Drosophila melanogaster Cyclic GMP-AMP synthase-like protein (CG7194)

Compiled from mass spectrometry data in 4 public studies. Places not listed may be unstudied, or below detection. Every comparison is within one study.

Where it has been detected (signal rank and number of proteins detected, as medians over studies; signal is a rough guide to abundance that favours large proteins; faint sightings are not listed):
  testis  #1300 of 5700 (1 study)
  S2R+ cells  #2000 of 4200 (1 study)

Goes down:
  heterozygous atg2 mutation vs mtDNA mutator alone [whole third instar Drosophila melanogaster larvae]: 4.3× (n=4)
  heterozygous dilp1 mutation vs mtDNA mutator alone [whole third instar Drosophila melanogaster larvae]: 3.3× (n=4)
  heterozygous tim14 mutation vs mtDNA mutator alone [whole third instar Drosophila melanogaster larvae]: 3.9× (n=4)

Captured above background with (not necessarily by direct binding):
  Shu-FLAG pull-down vs luciferase-FLAG pull-down [anti-FLAG pull-downs from Drosophila melanogaster OSCs expressing Shu-FLAG vs anti-FLAG pull-downs from Drosophila melanogaster OSCs expressing luciferase-FLAG]: 4.2× (n=3)